## Strep-Tactin pull-down of tagged SLC12A6 (KCC3) versus a GFP bait in human HEK293 cells

SLC12A6 encodes KCC3, a potassium-chloride cotransporter in the plasma membrane that helps set cell volume and intracellular chloride. A Strep-HA-tagged version was expressed in HEK293 cells after doxycycline induction and purified with Strep-Tactin beads. Pull-downs of tagged GFP from the same kind of cells serve as the control for proteins that stick to the beads or tag.

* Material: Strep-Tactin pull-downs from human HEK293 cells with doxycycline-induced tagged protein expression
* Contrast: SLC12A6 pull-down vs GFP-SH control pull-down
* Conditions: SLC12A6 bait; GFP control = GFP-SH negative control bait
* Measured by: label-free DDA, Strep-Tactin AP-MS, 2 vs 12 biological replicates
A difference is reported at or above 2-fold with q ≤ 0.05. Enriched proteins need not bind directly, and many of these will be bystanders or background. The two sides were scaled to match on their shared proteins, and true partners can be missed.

Of 891 proteins tested, 177 were enriched.

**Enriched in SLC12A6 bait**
* RAB6A; 2200x
* CANX; 410x
* FDFT1; 330x
* CDC37; 220x
* SCD; 210x
* PRDX6; 130x
* STUB1; 88x
* SAR1A; 69x
* BAG2; 67x
* HSP90AA1; 59x
* RNF5; 58x
* SEPTIN7; 52x
* ARAF; 48x
* RAB9B; 43x
* EEF2; 39x
* WDR6; 37x
* HSD17B12; 35x
* CDC42; 33x
* DNAJB1; 31x
* HSP90AB1; 30x
* TMEM33; 30x
* STOM; 28x
* EPDR1; 27x
* SEC61A1; 26x
* LETMD1; 25x
* TIMM44; 24x
* MAGT1; 22x
* ERLIN2; 21x
* SCAMP1; 21x
* HSPA4L; 20x
* DNAJA3; 20x
* ST13; 20x
* RPL36; 18x
* DNAJC7; 18x
* HSPA2; 17x
* MLEC; 17x
* AUP1; 15x
* FKBP8; 15x
* CCDC47; 15x
* ESYT1; 14x
* TFRC; 14x
* HSPA6; 13x
* HSPH1; 13x
* ACSL3; 13x
* CDKAL1; 13x
* CAV1; 12x
* HLA-B; 12x
* TECR; 12x
* ILVBL; 12x
* BSG; 11x
* ARL5B; 11x
* HSPA8; 10x
* NDUFA13; 10x
* LPCAT1; 10x
* YIF1B; 8.9x
* ATP1A1; 8.7x
* DNAJB12; 8.5x
* HSPA1A; 8.4x
* ABCD3; 8.3x
* PKP2; 8.3x
* PGRMC2; 8.1x
* SRPRB; 8.1x
* PGRMC1; 7.9x
* RHOT2; 7.8x
* UGGT1; 7.7x
* FAF2; 7.7x
* PRDX1; 7.5x
* DDOST; 7.5x
* PSMB1; 7.3x
* SNRPC; 7.3x
* RPN1; 7.1x
* VDAC2; 7.1x
* HACD3; 6.9x
* ERLIN1; 6.8x
* EPRS1; 6.8x
* HSPA1L; 6.7x
* TMEM30A; 6.6x
* TRAM1; 6.5x
* DNAJB11; 6.4x
* C6orf120; 6.2x
* PSMA1; 6.2x
* PSMC2; 6.1x
* PFKP; 6x
* ARF3; 6x
* DHCR24; 6x
* EPCAM; 6x
* POR; 5.8x
* STX17; 5.8x
* HSPA5; 5.8x
* PSMA7; 5.7x
* TM9SF1; 5.7x
* LBR; 5.6x
* SEC22B; 5.4x
* SDF2L1; 5.3x
* MLF2; 5.3x
* PSMD4; 5.2x
* SEC61B; 5.1x
* CEPT1; 5.1x
* DDX46; 5x
* VCP; 5x
* CACYBP; 4.9x
* FLOT2; 4.9x
* TUBB2B; 4.9x
* PCBP1; 4.8x
* BAG3; 4.7x
* PSMA6; 4.7x
* IRS4; 4.5x
* PSMA4; 4.4x
* XPO1; 4.4x
* CNP; 4.3x
* PSMC5; 4.3x
* DPM1; 4.3x
* CDIPT; 4.2x
* NUP155; 4x
* TUBB4B; 4x
* ERAL1; 3.9x
* VAPA; 3.9x
* HAX1; 3.8x
* RCN2; 3.8x
* PHKG2; 3.8x
* CALU; 3.7x
* FASTKD5; 3.7x
* CERS1; 3.6x
* NDUFA4; 3.6x
* RAB18; 3.6x
* FARSA; 3.5x
* HS2ST1; 3.4x
* PSMD3; 3.3x
* HSPB1; 3.3x
* TIMM50; 3.3x
* SLC3A2; 3.2x
* TUFM; 3.1x
* ARF4; 3.1x
* GAPDH; 3.1x
* NME3; 3.1x
* DNAJA1; 3x
* APOL2; 3x
* DNAJA2; 2.8x
* NDUFA10; 2.8x
* PHB1; 2.8x
* AFG3L2; 2.8x
* SLC25A3; 2.8x
* DHRS7B; 2.7x
* NTPCR; 2.7x
* PSMD13; 2.6x
* TUBB; 2.5x
* TUBB3; 2.4x
* AIFM1; 2.3x
* TUBB6; 2.2x
* RPS27L; 2.1x

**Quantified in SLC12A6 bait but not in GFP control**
* SLC12A6; 2/2 replicates
* JAGN1; 2/2 replicates
* RAB6B; 2/2 replicates
* RAB6D; 2/2 replicates
* SLC12A4; 2/2 replicates
* SLC12A7; 2/2 replicates
* LGALS3; 2/2 replicates
* ATP6AP1; 2/2 replicates
* SIGMAR1; 2/2 replicates
* CLGN; 2/2 replicates
* BAG5; 2/2 replicates
* ATP6V0D1; 2/2 replicates
* STK39; 2/2 replicates
* SCAMP2; 2/2 replicates
* ATP6V0A1; 2/2 replicates
* LGALS8; 2/2 replicates
* ORMDL2; 2/2 replicates
* AGPAT2; 2/2 replicates
* ATP1B1; 2/2 replicates
* SLC12A2; 2/2 replicates
* ATP11C; 2/2 replicates
* PCYOX1; 2/2 replicates
* ABCB1; 2/2 replicates
* MYADM; 2/2 replicates
* RAB14; 2/2 replicates
* BET1L; 2/2 replicates
* RNF185; 2/2 replicates

Besides the bait, the related cation-chloride cotransporters SLC12A4, SLC12A7 and SLC12A2 were detected only with KCC3, in line with the known ability of these transporters to form mixed oligomers, as was STK39 (SPAK), a kinase that phosphorylates SLC12 family members. Many of the enriched proteins belong to the protein folding and endoplasmic reticulum quality-control machinery, including calnexin, HSP90, CDC37, CHIP (STUB1), BAG2, RNF5, RNF185 and the Sec61 translocon. This is typical of an overexpressed multi-pass membrane protein and does not by itself show interactions at normal expression levels.